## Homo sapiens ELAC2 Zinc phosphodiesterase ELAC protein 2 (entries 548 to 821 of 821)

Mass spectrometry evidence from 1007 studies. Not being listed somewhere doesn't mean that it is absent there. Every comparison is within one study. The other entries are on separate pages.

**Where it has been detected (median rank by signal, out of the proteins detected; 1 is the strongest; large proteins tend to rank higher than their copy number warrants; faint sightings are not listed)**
  NLF cells; rank 2300 of 3600 (1 study)
  iPSC-derived podocytes; rank 2300 of 3400 (1 study)
  keratinocytes; rank 2500 of 4200 (3 studies, 1200 to 2800)
  telencephalic organoids; rank 3000 of 5900 (1 study)
  OMM2.5 cells; rank 2300 of 3400 (1 study)
  brain organoids (Homo sapiens with Oropouche virus); rank 2900 of 5200 (1 study)
  patient-derived glioblastoma cells; rank 2500 of 4100 (1 study)
  dental pulp stem cells; rank 2600 of 4400 (1 study)
  C3A cells; rank 2300 of 3400 (1 study)
  dermal fibroblasts; rank 3100 of 6200 (4 studies, 2000 to 3900)
  jejunal mucosa; rank 3200 of 6400 (1 study)
  heart left ventricle; rank 3300 of 6800 (2 studies, 2600 to 4000)
  aortic smooth muscle cells; rank 2900 of 5300 (1 study)
  breast tumor; rank 3300 of 6700 (1 study)
  bronchial epithelial cells; rank 3000 of 5500 (1 study)
  breast; rank 3100 of 5900 (1 study)
  skin-derived mast cells; rank 2600 of 4100 (1 study)
  iPSC-derived neurons; rank 3400 of 6900 (5 studies, 980 to 4400)
  hepatic stellate cells; rank 3400 of 6400 (1 study)
  bronchial epithelial cells (Homo sapiens with Severe acute respiratory syndrome-related coronavirus); rank 3200 of 5400 (1 study)
  head and neck squamous cell carcinoma tumor; rank 4100 of 9200 (1 study)
  coronary artery smooth muscle cells; rank 2700 of 4000 (1 study)
  iPSC-derived astrocytes; rank 3600 of 6900 (3 studies, 3500 to 3600)
  liver; rank 3100 of 5200 (10 studies, middle half 2800 to 3300)
  organotypic epidermis; rank 3600 of 6700 (1 study)
  VL-17A cells; rank 3400 of 6100 (1 study)
  endothelial colony forming cells; rank 4000 of 8300 (1 study)
  enteroids; rank 3500 of 6300 (1 study)
  liver spheroids; rank 3400 of 5900 (1 study)
  right atrium; rank 3200 of 5200 (2 studies, 3100 to 3400)
  kidney tubules; rank 3100 of 5000 (1 study)
  anterior lens capsule; rank 3300 of 5500 (1 study)
  bronchial epithelial cells (Homo sapiens with Severe acute respiratory syndrome coronavirus 2); rank 3300 of 5400 (1 study)
  pancreatic tumor; rank 4100 of 8200 (2 studies, 4000 to 4100)
  kidney; rank 3700 of 6400 (1 study)
  monocyte-derived macrophages; rank 3500 of 5800 (4 studies, 2500 to 3800)
  Burkitt lymphoma tumor; rank 3200 of 4900 (1 study)
  ovarian tumor; rank 3900 of 7300 (3 studies, 2900 to 4300)
  jejunal enterocytes; rank 3600 of 6200 (1 study)
  left atrium; rank 3400 of 5300 (1 study)
  colorectal adenoma; rank 3400 of 5200 (2 studies, 3200 to 3500)
  TIG-3 cells; rank 3800 of 6700 (1 study)
  THP-1 macrophages; rank 3500 of 5600 (4 studies, 3000 to 3700)
  synovial membrane; rank 3900 of 7000 (1 study)
  lung tumor; rank 3800 of 6600 (3 studies, 2400 to 4600)
  skin tumor; rank 3800 of 6500 (1 study)
  iPSC-derived dopaminergic neurons; rank 4400 of 8800 (1 study)
  colon mucosa; rank 3400 of 4900 (1 study)
  Merkel cell carcinoma xenograft tumor (Homo sapiens with Mus musculus); rank 5000 of 11000 (1 study)
  esophagus; rank 3700 of 6000 (1 study)
  left ventricle; rank 3800 of 6100 (2 studies, 3100 to 4500)
  germinal vesicle oocytes; rank 3800 of 6000 (1 study)
  iPSC-derived retinal pigment epithelium; rank 4300 of 7600 (1 study)
  pleura; rank 3700 of 5500 (1 study)
  microglia; rank 4200 of 7200 (1 study)
  2-cell embryo; rank 3900 of 6100 (1 study)
  pancreatic islets; rank 4200 of 6900 (1 study)
  soleus muscle; rank 3900 of 5800 (1 study)
  liver metastasis; rank 4300 of 7000 (1 study)
  articular chondrocytes; rank 4400 of 7200 (1 study)
  cultured adipocytes; rank 4000 of 6000 (1 study)
  exocrine pancreas; rank 4300 of 6700 (1 study)
  skin organoid epidermis; rank 4400 of 7100 (1 study)
  adrenal gland; rank 4400 of 6900 (2 studies, 3900 to 4900)
  bone marrow mesenchymal stromal cells; rank 4100 of 5800 (1 study)
  thoracic aorta; rank 4400 of 6800 (1 study)
  mammary xenograft tumor (Homo sapiens with Mus musculus); rank 4900 of 8100 (1 study)

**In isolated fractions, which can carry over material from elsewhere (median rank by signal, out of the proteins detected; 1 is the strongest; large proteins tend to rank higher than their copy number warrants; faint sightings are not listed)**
  Huh7 cells, cytoplasm; rank 430 of 5700 (1 study)
  K562 cells, mitochondria; rank 340 of 3100 (1 study)
  SH-SY5Y cells, mitochondria; rank 350 of 3000 (1 study)
  HCT116 cells, mitochondria; rank 230 of 1000 (1 study)
  HEK293 cells, cytosol; rank 420 of 3500 (1 study)
  MDS-L cells, nucleus; rank 490 of 2400 (1 study)
  HCT116 cells, cytoplasm; rank 560 of 3000 (2 studies, 360 to 760)
  fibroblasts, cytosol (Homo sapiens with Murine respirovirus); rank 820 of 5900 (1 study)
  HEK293 cells, soluble fraction; rank 710 of 4300 (1 study)
  fibroblasts, cytosol; rank 900 of 6100 (1 study)
  K562 cells, NP-40-soluble fraction; rank 880 of 5400 (1 study)
  HEK293 cells, mitochondria; rank 700 of 3100 (4 studies, 490 to 1700)
  HEK293T cells, mitochondria; rank 670 of 2700 (2 studies, 600 to 730)
  T128 cells, cell surface; rank 670 of 2800 (1 study)
  HEK293T cells, FUS droplets; rank 620 of 2400 (1 study)
  fibroblasts, nucleus; rank 1000 of 6600 (1 study)
  naive pluripotent stem cells, chromatin; rank 1100 of 5600 (1 study)
  HEK293F cells, cytoplasm; rank 1100 of 5700 (1 study)
  fibroblasts, organelles; rank 1200 of 6700 (1 study)
  fibroblasts, nucleus (Homo sapiens with Murine respirovirus); rank 1200 of 6600 (1 study)
  PC-3 cells, membranes; rank 1100 of 4600 (1 study)
  fibroblasts, organelles (Homo sapiens with Murine respirovirus); rank 1400 of 6700 (1 study)
  HEK293 cells, nucleoplasm; rank 1100 of 4000 (1 study)
  BLaER1 cells, chromatin; rank 1200 of 4800 (1 study)
  HCT116 cells, nucleus; rank 1100 of 4100 (2 studies, 860 to 1400)
  HEK293F cells, nucleus; rank 1400 of 5100 (1 study)
  HEK293T cells, microsomes; rank 1600 of 6400 (1 study)

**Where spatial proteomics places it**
  mitochondrion; Flp-In 293 cells, MRC-5 cells, fibroblasts, HFFF2 cells, liver, HEK293 cells, SGBS adipocytes

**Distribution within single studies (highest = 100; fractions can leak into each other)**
  BT-549 cells 100, SK-BR-3 cells 81, LCC2 cells 79, MCF7 cells 78, down to HCC70 cells 48
  HCC2157 cells 100, BT-549 cells 74, HCC1599 cells 61, MDA-MB-231 cells 60, down to HCC1937 cells 49
  liver sinusoidal endothelial cells 100, hepatocytes 73, hepatic stellate cells 30, Kupffer cells 23
  induced pluripotent stem cells 100, embryoid bodies 86, foreskin fibroblasts 39
  RS4;11 cells 100, SET-2 cells 85, NB4 cells 79, UT-7 cells 78, down to MM1 cells 24
  SU.86.86 cells 100, KYSE-270 cells 98, TT cells 46, COR-L24 cells 44
  2102Ep cells 100, embryonic stem cells 12
  HEK293T cells 100, Jurkat cells 62, CAL-33 cells 53, SK-N-AS cells 25
  stromal vascular fraction 100, white adipose tissue 39
  HCT116 cells 100, HEK293T cells 91, U2OS cells 49, RPE1 cells 43
  SNU-182 cells 100, HuH-1 cells 37, HLF cells 22, Hep3B cells 22, down to SNU-387 cells 6
  NCI-H1975 cells 100, Jurkat cells 74, NCI-H2030 cells 68, SK-MEL-147 cells 67, down to A431 cells 28
  MIA PaCa-2 cells 100, PANC-1 cells 69, AsPC-1 cells 41, HPAC cells 34, down to Panc 10.05 cells 22
  NCI-H23 cells culture medium 100, NCI-H1975 cells culture medium 96, NCI-H1437 cells culture medium 50
  IGROV1 cells 100, ES-2 cells 84, NIH:OVCAR-3 cells 82, CaOV3 cells 75, down to SK-OV-3 cells 49
  fractions of neural stem cells: cytosol 100, whole 78, nucleus 31
  BT-549 cells 100, MDA-MB-231 cells 47, MCF10A cells 41
  fractions of HEK293T cells: whole 100, SEC61b-positive ER membrane vesicles 55, microsomes 43
  fractions of MDA-MB-231 cells: motile vesicles 100, blebbisomes 50, large extracellular vesicles 29, small extracellular vesicles 28

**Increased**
  primary B cells isolated from human peripheral blood and cultured | EBV infection (2 days) vs uninfected | 1.6-fold (n=3)
  primary B cells isolated from human peripheral blood and cultured | EBV infection (4 days) vs uninfected | 1.9-fold (n=3)
  primary B cells isolated from human peripheral blood and cultured | EBV infection (7 days) vs uninfected | 1.6-fold (n=3)
  primary B cells isolated from human peripheral blood and cultured | EBV infection (14 days) vs uninfected | 1.3-fold (n=3)
  human BT-549 breast cancer cells vs human MCF-10A breast epithelial cells | BT-549 triple-negative breast cancer cells vs non-tumorigenic MCF-10A cells | 2.5-fold (n=9)
  primary chronic lymphocytic leukemia B cells from peripheral blood of patients, cultured ex vivo | 48 h after BCR stimulation vs before stimulation | 1.7-fold (n=6)
  primary chronic lymphocytic leukemia B cells from peripheral blood of patients, cultured ex vivo | 96 h after BCR stimulation vs before stimulation | 1.8-fold (n=6)
  adipocytes differentiated in culture from stromal vascular fraction cells of human subcutaneous adipose tissue | rosiglitazone vs solvent control | 1.9-fold (n=7)
  crude chromatin fraction of human HEK293 cells | heat shock vs control | 3.5-fold (n=3)
  crude chromatin fraction of human HEK293 cells | heat shock followed by recovery vs control | 3.4-fold (n=3)
  human HFF-1 foreskin fibroblasts | HCMV infection (48 h) vs mock, in wild-type cells | 1.9-fold (n=4)
  human HFF-1 foreskin fibroblasts | HCMV infection (72 h) vs mock, in wild-type cells | 2.2-fold (n=4)
  human HFF-1 foreskin fibroblasts | HCMV infection (72 h) vs mock, in ZAP knockout cells | 1.9-fold (n=4)
  human induced pluripotent stem cells 201B7 vs human dermal fibroblasts HDF1388 in culture | iPSC 201B7 vs parental dermal fibroblasts | 3.3-fold (n=3)
  human K029A melanoma cells | chronic BRAF-inhibitor resistant vs parental, both DMSO-treated | 1.5-fold (n=3)
  formalin-fixed paraffin-embedded liver tissue from patients with hepatocellular carcinoma | lymphocyte-rich hepatocellular carcinoma vs adjacent normal tissue | 1.6-fold (n=13)
  early-stage non-small cell lung cancer tumours | large cell neuroendocrine carcinoma vs adenocarcinoma | 1.3-fold (n=10)
  FACS-sorted green-labelled human M1B26 cells (transformed MCF10A derivative) vs FACS-sorted red-labelled human MCF10A breast epithelial cells | transformed M1B26 cells vs MCF10A cells | 1.6-fold (n=5)
  primary human myotubes differentiated in culture from skeletal muscle myoblasts in serum-free medium | IGF1 supplementation vs none, day 8 of differentiation | 2-fold (n=4)
  human induced pluripotent stem cell-derived retinal pigment epithelium monolayers | 48 h after enzymatic dissociation vs undissociated monolayer | 1.4-fold (n=3)
  chromatin fraction of human U2OS cells | H2O2 (60 min) vs untreated | 1.6-fold (n=4)

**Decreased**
  human 1BR3-hTERT immortalized fibroblasts | 6 Gy irradiation (48 h) vs untreated, in PBRM1 knockout cells | 1.7-fold (n=2)
  human A375 melanoma cells | 6-thioguanine vs untreated, in parental cells | quantified only in parental untreated (n=3, technical repeats)
  human A549 cells | PR8 virus with NS1 F103/M106 infection vs mock | 1.5-fold (n=6)
  human cerebral organoids derived from stem cells | day 25 vs day 0 of differentiation | 1.5-fold (n=4)
  human cerebral organoids derived from stem cells | day 43 vs day 0 of differentiation | 1.5-fold (n=4)
  human cerebral organoids derived from stem cells | day 70 vs day 0 of differentiation | 1.8-fold (n=4)
  human cerebral organoids derived from stem cells | day 120 vs day 0 of differentiation | 1.7-fold (n=4)
  10-week cortical organoids differentiated from human induced pluripotent stem cells vs human induced pluripotent stem cells (UCLiOO017-A-1 line) | cortical organoids (IDMA medium) vs undifferentiated iPSCs | 11-fold (n=3)
  10-week cortical organoids differentiated from human induced pluripotent stem cells vs human induced pluripotent stem cells (UCLiOO017-A-1 line) | cortical organoids (BrainPhys medium) vs undifferentiated iPSCs | 21-fold (n=3)
  cultured human cells | covalent PIN1 inhibitor CL41 vs DMSO | 1.4-fold (n=2)
  human neural stem cells differentiated in culture for 14 days vs human neural stem cells in culture | 14 days of differentiation (PBS) vs undifferentiated | 1.6-fold (n=3)
  human neocortex-derived neuroepithelial stem cell cultures | 60 days of differentiation vs undifferentiated stem cells | 1.8-fold (n=3)
  human neocortex-derived neuroepithelial stem cell cultures | 90 days of differentiation vs undifferentiated stem cells | 1.8-fold (n=3)
  human neocortex-derived neuroepithelial stem cell cultures | 120 days of differentiation vs undifferentiated stem cells | 1.5-fold (n=2)
  human EW-3 Ewing sarcoma cells with doxycycline-inducible EWSR1-ERG shRNA | doxycycline-induced EWSR1-ERG knockdown vs untreated | 1.6-fold (n=3)
  human GSC456 glioblastoma stem cells | YRDC knockdown vs control knockdown, both in high threonine medium | 1.3-fold (n=4)
  human HCC827 lung adenocarcinoma cells | gefitinib-resistant HCC827/GR vs parental HCC827 | 3.1-fold (n=3)
  human HEK293 cells | MRPS27 knockout vs wild type | 2-fold (n=4)
  human HEK293 cells | MRPS31 knockout vs wild type | 2.1-fold (n=4)
  human HEK293 Flp-In T-REx cells | ATP5MG-tFT vs ILE-Deg-tFT expression | 1.6-fold (n=4)
  human HEK293T cells | chronic heat stress 39 °C for 4 days vs 37 °C, Hsp90α knockout | 1.8-fold (n=3)
  human HEK293T cells | chronic heat stress 39 °C for 4 days vs 37 °C, Hsp90β knockout | 1.8-fold (n=3)
  CD34-positive hematopoietic stem cells from mobilized peripheral blood of healthy donors, expanded in vitro | 14 days on 3D PDMS scaffolds vs day 0 | 1.6-fold (n=4)
  human HFFF-TERT telomerase-immortalised foreskin fibroblasts | MVA infection with cytosine arabinoside (18 h) vs mock-infected | 1.5-fold (n=2)
  human hTERT RPE-1 retinal pigment epithelial cells | ionizing radiation-induced senescence vs proliferating cells | 3-fold (n=4)
  human imBMEP-A immortalized bone marrow erythroid progenitor cells | day 7 vs day 0 of differentiation | 20-fold (n=8)
  proliferative early-passage human IMR90 lung fibroblasts | Inflachromene (5 days) vs untreated | 1.5-fold (n=3)
  proliferative early-passage human IMR90 lung fibroblasts | DMAG-17 (3 days) vs untreated | 1.6-fold (n=3)
  proliferative early-passage human IMR90 lung fibroblasts | serum starvation (0.01% FBS, 1 day) vs complete medium | 2-fold (n=3)
  induced hepatocytes differentiated from human iPSCs in culture vs human induced pluripotent stem cells | induced hepatocytes vs iPSCs, both control | 2.3-fold (n=5)
  human hiPSC-derived Ngn2-induced neurons vs human hiPSCs | Ngn2-induced neurons (18 days) vs hiPSCs | 3.4-fold (n=2)
  H9 human embryonic stem cells differentiating into induced neurons by NGN2 induction | day 1 vs day 0 of neuronal differentiation | 1.3-fold (n=2)
  H9 human embryonic stem cells differentiating into induced neurons by NGN2 induction | day 2 vs day 0 of neuronal differentiation | 1.6-fold (n=2)
  H9 human embryonic stem cells differentiating into induced neurons by NGN2 induction | day 4 vs day 0 of neuronal differentiation | 1.9-fold (n=2)
  H9 human embryonic stem cells differentiating into induced neurons by NGN2 induction | day 6 vs day 0 of neuronal differentiation | 2.2-fold (n=2); this study has 3 more such comparisons
  human iPSC-derived NGN2-induced glial-free excitatory neurons (igNeurons) differentiated from iPSCs | 9 days of differentiation vs undifferentiated iPSCs | 1.9-fold (n=3)
  human iPSC-derived NGN2-induced glial-free excitatory neurons (igNeurons) differentiated from iPSCs | day 40 neurons vs undifferentiated iPSCs | 6-fold (n=3)
  human iPSC-derived cells carrying doxycycline-inducible NGN2, cultured feeder-free | day 7 of neuronal induction vs undifferentiated iPSCs | 1.9-fold (n=3)
  human iPSC-derived cells carrying doxycycline-inducible NGN2, cultured feeder-free | day 14 of neuronal induction vs undifferentiated iPSCs | 1.9-fold (n=3)
  human iPSC-derived endothelial cells vs human induced pluripotent stem cells | iPSC-derived endothelial cells (day 21) vs undifferentiated iPSCs | 2-fold (n=3)
  human induced pluripotent stem cells differentiated into keratinocytes in culture | day 17 of differentiation vs day 0 | 2.4-fold (n=5)
  human KOLF2.1J iPSCs differentiated into neurons in culture | day 7 of neuronal differentiation vs undifferentiated iPSCs | 2-fold (n=5)
  human KOLF2.1J iPSCs differentiated into neurons in culture | day 10 of neuronal differentiation vs undifferentiated iPSCs | 2.4-fold (n=5)
  human KOLF2.1J iPSCs differentiated into neurons in culture | day 14 of neuronal differentiation vs undifferentiated iPSCs | 3.2-fold (n=5)
  human KOLF2.1J iPSCs differentiated into neurons in culture | day 21 of neuronal differentiation vs undifferentiated iPSCs | 4-fold (n=5)
  human KOLF2.1J iPSCs differentiated into neurons in culture | day 28 of neuronal differentiation vs undifferentiated iPSCs | 4.7-fold (n=5)
  human NGN3-inducible iPSC-derived neurons (NGN3m line) differentiated in culture | day 3 vs day 0 of doxycycline-induced NGN3 differentiation | 1.7-fold (n=3)
  human NGN3-inducible iPSC-derived neurons (NGN3m line) differentiated in culture | day 5 vs day 0 of doxycycline-induced NGN3 differentiation | 2.2-fold (n=3)
  human Ff-I01 iPSCs differentiated into hepatocyte-like cells in 2D culture | day 4 of differentiation vs day 0 iPSCs | 1.6-fold (n=2)
  human Ff-I01 iPSCs differentiated into hepatocyte-like cells in 2D culture | day 7 of differentiation vs day 0 iPSCs | 2.3-fold (n=3)
  human Ff-I01 iPSCs differentiated into hepatocyte-like cells in 2D culture | day 9 of differentiation vs day 0 iPSCs | 2.3-fold (n=3)
  human Ff-I01 iPSCs differentiated into hepatocyte-like cells in 2D culture | day 11 of differentiation vs day 0 iPSCs | 2.6-fold (n=3); this study has 3 more such comparisons
  human jejunal enteroids derived from adult stem cells | apical-out suspension culture vs Matrigel culture, both in differentiation medium for 6 days | 2.4-fold (n=4)
  human K562 cells with SNORD127 gene inactivated | PMA vs untreated, in SNORD127-inactivated cells | 1.8-fold (n=3)
  human K562 cells with SNORD98 gene inactivated | PMA vs untreated, in SNORD98-inactivated cells | 1.7-fold (n=4)
  human K562 cells with SNORD91A gene inactivated | PMA vs untreated, in SNORD91A-inactivated cells | 2.1-fold (n=4)
  immortalized human KM155C25 skeletal muscle satellite cells | differentiation day 1 (24 h) vs proliferating myoblasts (day -1) | 1.4-fold (n=3)
  immortalized human KM155C25 skeletal muscle satellite cells | differentiation day 2 (48 h) vs proliferating myoblasts (day -1) | 1.4-fold (n=3)
  immortalized human KM155C25 skeletal muscle satellite cells | differentiation day 3 (72 h) vs proliferating myoblasts (day -1) | 1.4-fold (n=3)
  immortalized human KM155C25 skeletal muscle satellite cells | differentiation day 4 (96 h) vs proliferating myoblasts (day -1) | 1.3-fold (n=3)
  human LNCaP cells grown in charcoal-stripped serum medium | 10 nM R1881 vs ethanol vehicle | 1.7-fold (n=3)
  human LUHMES cells differentiated towards neurons in culture | day 15 of differentiation vs day 0, wild type | 4.6-fold (n=3)
  human MCF10A cells | TGF-β1 (10 days) vs untreated | 1.6-fold (n=2)
  human MCF7 breast cancer cells | long-term estrogen-deprived (LTED) vs parental, both serum-starved and unstimulated | 1.8-fold (n=3)
  human MCF7 breast cancer cells | long-term estrogen-deprived (LTED) cells in their own estrogen-free medium vs parental cells in normal medium | 2-fold (n=3)
  human MCF7 breast cancer cells | long-term estrogen deprivation vs parental regular medium | 1.9-fold (n=3)
  human MDA-MB-231 breast cancer cells | palbociclib (7 days) vs DMSO, in serum-containing medium | 2.4-fold (n=2)
  human MDA-MB-231 breast cancer cells | palbociclib (7 days) vs DMSO, serum-free medium for the last 24 h | 2.1-fold (n=3)
  human MDA-MB-435 cells | CPYPP (10 µM, 24 h) vs untreated | 1.5-fold (n=2)
  in vitro polarized macrophages derived from blood monocytes of healthy donors | M1 polarization (LPS + IFN-gamma) vs M2 polarization (IL-4 + IL-13) | 2.8-fold (n=3)
  primary human myotubes differentiated in culture from skeletal muscle myoblasts in serum-free medium | day 10 vs day 1 of differentiation, without IGF1 | 2.8-fold (n=4)
  primary human myotubes differentiated in culture from skeletal muscle myoblasts in serum-free medium | day 10 vs day 1 of differentiation, with IGF1 | 2-fold (n=4)
  3D neural stem cell spheroids derived from human SBAD2 iPSCs by neural induction vs human SBAD2 induced pluripotent stem cells | day 21 neural stem cells vs day 0 iPSCs | 2.2-fold (n=5)
  human PC3 prostate cancer cells vs human RWPE-1 benign prostate epithelial cells | PC3 prostate cancer cells vs benign RWPE-1 cells, both in MEM | 1.5-fold (n=3)
  human PC3 cells | compound T (48 h) vs DMSO | 1.9-fold (n=3)
  single human PC3 prostate cancer cells | cisplatin-induced drug-resistant cells vs parental | 1.6-fold (n=72)
  human ReNcell neural stem cells differentiated into neurons | day 3 vs day 0 of neuronal induction, 2D culture | 1.8-fold (n=2)
  human ReNcell neural stem cells differentiated into neurons | day 8 vs day 0 of neuronal induction, 2D culture | 2.4-fold (n=2)
  human ReNcell neural stem cells differentiated into neurons | day 18 vs day 0 of neuronal induction, 2D culture | 2.1-fold (n=2)
  human ReNcell neural stem cells differentiated into neurons | day 3 vs day 0 of neuronal induction, 3D culture | 1.8-fold (n=2); this study has 2 more such comparisons
  human RPE1 cells arrested in G1 with palbociclib | palbociclib 6 days vs 2 days | 1.5-fold (n=3)
  in vitro differentiated human SGBS adipocytes | 10 µM TBBPA vs DMSO (4 days) | 1.6-fold (n=4)
  in vitro differentiated human SGBS adipocytes | 10 µM TCBPA vs DMSO (4 days) | 1.6-fold (n=4)
  in vitro differentiated human SGBS adipocytes | 10 µM TBBPA vs DMSO (8 days) | 2.4-fold (n=4)
  in vitro differentiated human SGBS adipocytes | 10 µM TCBPA vs DMSO (8 days) | 1.8-fold (n=4)
  human SH-SY5Y neuroblastoma cells | differentiated vs undifferentiated, wild type | 1.7-fold (n=3)
  human SH-SY5Y neuroblastoma cells | retinoic acid then retinoic acid plus TPA in 10% FBS for 6 days vs undifferentiated | 1.5-fold (n=3)
  human SH-SY5Y neuroblastoma cells | differentiation for 10 days vs undifferentiated, wild type | 1.6-fold (n=3)
  human SW620 colorectal cancer cells | oxaliplatin vs untreated, both with scramble siRNA | 2.5-fold (n=3)
  human SW620 colorectal cancer cells | oxaliplatin vs untreated, both with OGT knockdown | 2.4-fold (n=3)
  undifferentiated human THP-1 monocytic cells | 20 nm ammonium gold nanoparticles (15 µg/mL, 24 h) vs untreated | 1.8-fold (n=3)
  human WI-38 fibroblast cells | aging vs control | 1.8-fold

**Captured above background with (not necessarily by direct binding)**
  tagged-bait pull-downs from human Flp-In T-REx 293 cells | ADAR1 p150 EAA mutant bait vs GFP control bait, no interferon | 5.1-fold (n=3)
  chromatin immunoprecipitates from doxycycline-induced human H9-TCF7L1 embryonic stem cells | anti-FLAG (FLAG-TCF7L1) pull-down vs IgG control | 7.1-fold (n=3)
  Strep-tag pull-downs from human HEK293 cells | One-STrEP-LGP2 pull-down vs One-STrEP-Cherry pull-down | quantified only in LGP2 bait (n=3)
  GFP-Trap pull-downs from human HEK-293 T-REx Flp-In cells | GFP-METTL9 pull-down vs GFP alone | 5.7-fold (n=3)
  streptavidin pull-downs of biotin-labelled proteins from human HEK293 cells expressing mitochondrial matrix-targeted APEX2 | MTS-APEX2 labelling pull-down vs negative control | quantified only in MTS-APEX2 (n=3)
  pull-downs with recombinant AMP-Rlig1 from lysates of human HEK293 Rlig1-knockout cells vs pull-downs with beads alone from lysates of human HEK293 Rlig1-knockout cells | AMP-Rlig1 pull-down vs bead control, unstressed cells | 15-fold (n=3)
  pull-downs with recombinant AMP-Rlig1 from lysates of human HEK293 Rlig1-knockout cells vs pull-downs with beads alone from lysates of human HEK293 Rlig1-knockout cells | AMP-Rlig1 pull-down vs bead control, menadione-treated cells | 13-fold (n=3)
  NeutrAvidin pull-downs of biotinylated proteins from human HEK293T cells expressing mitochondria-targeted BioID2 fusions | active ARL5A (Q70L) bait vs BioID2 alone | 2.3-fold (n=3)
  NeutrAvidin pull-downs of biotinylated proteins from human HEK293T cells expressing mitochondria-targeted BioID2 fusions | inactive ARL5A (T30N) bait vs BioID2 alone | 2.1-fold (n=3)
  NeutrAvidin pull-downs of biotinylated proteins from human HEK293T cells expressing mitochondria-targeted BioID2 fusions | active ARL5B (Q70L) bait vs BioID2 alone | 3.3-fold (n=3)
  Strep affinity pull-downs from human HEK293T cells | TwinStrep-AMPK alpha1 pull-down vs vector control pull-down | 3.8-fold (n=3)
  anti-FLAG pull-downs from human HEK293T cells | NDUFAB1-FLAG pull-down vs wild-type control pull-down | 6.3-fold (n=3)
  streptavidin pull-downs of APEX2-biotinylated proteins from human HEK293T cells | lysosomal APEX2 (LAMP1) vs cytosolic APEX2 (NES) | 2.7-fold (n=3)
  ChIP pull-downs of crosslinked chromatin from human Jurkat cells | MYB ChIP vs IgG ChIP, both DMSO-treated | 2.3-fold (n=4)
  anti-EVI1 immunoprecipitates from nuclear lysates of human MUTZ3 cells vs IgG control immunoprecipitates from nuclear lysates of human MUTZ3 cells | EVI1 IP vs IgG IP, in 4x PLDLS cells | quantified only in EVI1 IP PLDLS (n=3)
  StcE E447D mucin pull-downs from human OVCAR-3 ovarian cancer cell lysate vs human OVCAR-3 ovarian cancer cell lysate | StcE E447D pull-down vs unenriched lysate | 17-fold (n=3)
  streptavidin pull-downs of biotinylated proteins from human RKO cells expressing TurboID-TRIM52 vs streptavidin pull-downs of biotinylated proteins from human RKO cells expressing TurboID-EGFP | TurboID-TRIM52 pull-down vs TurboID-EGFP pull-down, both with epoxomicin | 3.7-fold (n=3)

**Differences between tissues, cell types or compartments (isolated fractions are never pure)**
  Homo sapiens | embryonal carcinoma cells vs foreskin fibroblasts | quantified only in EC cells (n=3)
  Homo sapiens | primary adipocytes vs stromal vascular fraction | 2.7-fold lower (n=7)
  Homo sapiens cultured cells | nucleus vs cytoplasm in mock-infected cells | 23-fold lower (n=4)
  Homo sapiens | fibroblasts vs iPSCs | 2.5-fold lower (n=3)
  Homo sapiens | foreskin fibroblasts vs H9 embryonic stem cells | 1.4-fold lower (n=3)
  Homo sapiens | foreskin fibroblasts vs HS980 embryonic stem cells | 1.4-fold lower (n=3)
  human HEK293T cells expressing cleavable epitope-tagged REEP5 | microsomes vs cell lysate | 1.5-fold lower (n=3)
  human HEK293T cells expressing cleavable epitope-tagged SEC61b | microsomes vs cell lysate | 2.4-fold lower (n=3)
  Homo sapiens | HUVECs vs iPSCs | 1.7-fold lower (n=3)
  Homo sapiens iPSC-derived cortical neurons | neurites vs somata, wild-type ZNF804A | 1.6-fold lower (n=5)
  Homo sapiens | MCF-7 vs HEK293 cells | 2.1-fold lower (n=3)
  extracellular vesicles from human MDA-MB-231 breast cancer cells | MoVes vs small EVs | 3.6-fold higher (n=3)
  human neural stem cells | nucleus vs whole cell input | 2.4-fold lower (n=4)
  human neural stem cells | nucleus vs cytosol | 3-fold lower (n=4)
  Homo sapiens | whole adipose tissue vs stromal vascular fraction | 2.5-fold lower (n=7)

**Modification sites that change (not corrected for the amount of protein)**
  S199 phosphorylation (Q9BQ52): human MIA PaCa-2 pancreatic cancer cells | MRTX1257 (24 h) vs DMSO | 1.4-fold lower (n=4)
  S199 phosphorylation (Q9BQ52): human PANC-1 pancreatic carcinoma cells | vvDD-IL2 vaccinia virus infection vs mock | 1.6-fold lower (n=4)
  S199 phosphorylation (Q9BQ52): differentiated human SGBS adipocytes at day 12 | 2 µM rosiglitazone vs solvent control | 2.5-fold higher (n=4)
  S199 phosphorylation (Q9BQ52): differentiated human SGBS adipocytes at day 12 vs human SGBS preadipocytes | differentiated adipocytes (solvent) vs preadipocytes | 8.7-fold lower (n=4)
  S199 phosphorylation (Q9BQ52): human pluripotent stem cells differentiating into cerebral organoids | 8 days vs 0 min of differentiation | 1.4-fold lower (n=4)
  S205 phosphorylation (Q9BQ52): human A549 cells | HBSS starvation (1 h) vs fed DMEM | 1.9-fold higher (n=6)
  S208 phosphorylation (Q9BQ52): human A549 cells | HBSS starvation (1 h) vs fed DMEM | 2.2-fold higher (n=6)
  S208 phosphorylation (Q9BQ52): human foreskin fibroblast HFF-1 cells | monkeypox virus infection (24 h) vs mock | quantified only in mock 24 h (n=5)
  S208 phosphorylation (Q9BQ52): human MIA PaCa-2 pancreatic cancer cells | MRTX1257 (24 h) vs DMSO | 1.5-fold higher (n=4)
  S208 phosphorylation (Q9BQ52): human ML-1 cells | 10% serum (10 min) vs untreated | 22-fold lower (n=4)
  S212 phosphorylation (Q9BQ52): human MIA PaCa-2 cells | 10% serum (10 min) vs untreated | 2.4-fold lower (n=4)
  S212 phosphorylation (Q9BQ52): human U251 glioblastoma cells | 10 µM L41 (72 h) vs untreated | 6.1-fold lower (n=4)
  S736 phosphorylation (Q9BQ52): human BL-2 Burkitt lymphoma cells | 30 min anti-IgM stimulation vs unstimulated, both with DMSO solvent | 2-fold higher (n=2)
  S736 phosphorylation (Q9BQ52): human PANC-1 pancreatic carcinoma cells | vvDD-IL2 vaccinia virus infection vs mock | 1.5-fold lower (n=4)